SSQ1, Iron-sulfur cluster biogenesis chaperone, mitochondrial in Saccharomyces cerevisiae [Q05931]

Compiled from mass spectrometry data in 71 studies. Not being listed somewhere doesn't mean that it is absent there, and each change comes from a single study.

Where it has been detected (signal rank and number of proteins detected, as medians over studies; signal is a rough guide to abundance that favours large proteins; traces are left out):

- cultured cells: rank 1500 of 3500 (58 studies, middle half 1100 to 1700)
- meiotic cells: rank 1500 of 2600 (1 study)

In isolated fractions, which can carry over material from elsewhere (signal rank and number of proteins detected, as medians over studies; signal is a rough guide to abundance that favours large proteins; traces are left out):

- cultured cells, mitochondria: rank 400 of 2600 (7 studies, 130 to 760)
- cultured cells, vacuoles: rank 590 of 2100 (1 study)
- cultured cells, chromatin: rank 960 of 4600 (1 study)
- cultured cells, 3,000 g pellet: rank 1100 of 3900 (1 study)

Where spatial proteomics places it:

- mitochondrion: yeast cells

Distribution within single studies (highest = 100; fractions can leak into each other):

- fractions of cultured cells: whole 100, crude membranes 66, carbonate-washed membranes 56, ER membranes, Rtn1 immunoisolation 33
- fractions of cultured cells: 3,000 g pellet 100, 1,000 g pellet 52, 6,000 g pellet 13, 12,000 g pellet 1

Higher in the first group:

- wild-type Saccharomyces cerevisiae cells grown in SCD medium; tunicamycin (4 h) vs untreated: 1.6x (n=4)
- Saccharomyces cerevisiae cells; 42 °C for 60 min vs 25 °C, Hsf1-depleted Msn2/4-deleted cells: 5.4x (n=3)
- Saccharomyces cerevisiae cells; 37 °C for 60 min vs 25 °C, Hsf1-depleted Msn2/4-deleted cells: 4.1x (n=3)
- clarified lysate of Saccharomyces cerevisiae BY4742 cells from log-phase culture; desiccated and rehydrated soluble fraction vs total lysate: 1.5x (n=3)
- whole-cell homogenate of Saccharomyces cerevisiae (strain SSY122) cells grown in SCD medium; 2 ug/ml tunicamycin (3 h) vs untreated: 1.6x (n=3)
- Saccharomyces cerevisiae cells; ethanol vs glucose as carbon source, wild type: 1.8x (n=4)

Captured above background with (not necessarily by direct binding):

- anti-HA pull-downs from Saccharomyces cerevisiae cell lysates; HA-PUB1 WT pull-down vs background control pull-down: 7.5x (n=5)